== Phospholipid changes in PIK3CA H1047R MCF-10A cells given a 1:2 versus a 1:1 omega-6/omega-3 fatty acid mix ==

These are MCF-10A mammary epithelial cells engineered to carry one copy of PIK3CA H1047R, an activating mutation of the PI3K catalytic subunit that is frequent in breast cancer. They were supplemented with arachidonic acid plus EPA and DHA at an omega-6/omega-3 ratio of 1:2, compared with 1:1. The 1:2 mix supplies more omega-3 and less arachidonate. Whole-cell lipids were measured by reversed-phase LC-MS in negative ion mode.

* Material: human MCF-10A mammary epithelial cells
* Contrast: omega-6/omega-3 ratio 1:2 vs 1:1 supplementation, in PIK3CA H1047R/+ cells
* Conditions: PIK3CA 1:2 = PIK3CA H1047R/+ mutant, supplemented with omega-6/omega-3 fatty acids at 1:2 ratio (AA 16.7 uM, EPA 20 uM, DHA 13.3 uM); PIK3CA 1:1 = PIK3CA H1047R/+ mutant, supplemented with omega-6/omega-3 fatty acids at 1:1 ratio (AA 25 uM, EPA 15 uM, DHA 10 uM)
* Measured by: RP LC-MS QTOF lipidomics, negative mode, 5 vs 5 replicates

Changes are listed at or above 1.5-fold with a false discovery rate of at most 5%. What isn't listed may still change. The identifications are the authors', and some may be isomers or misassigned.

Of 34 compounds compared, 6 were higher and none lower in “PIK3CA 1:2” than in “PIK3CA 1:1”.

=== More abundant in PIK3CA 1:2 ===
* PI 18:0_20:5	1.7-fold, 5/5 agree, q=0.02
* PC 16:0_20:5	1.7-fold, 5/5 agree, q=0.04
* PI 18:1_20:5	1.7-fold, 5/5 agree, q=0.02
* PE O-16:1_20:5	1.6-fold, 5/5 agree, q=0.02
* PE O-18:1_20:5	1.5-fold, 5/5 agree, q=0.02
* PE 18:0_20:5	1.5-fold, 5/5 agree, q=0.05

The significant increases are all EPA-containing PI, PC and PE species, including plasmalogen-type ether PEs, in line with the higher EPA supply. PG 20:3_20:4 drops to near the detection limit, so its large decrease overstates the real change.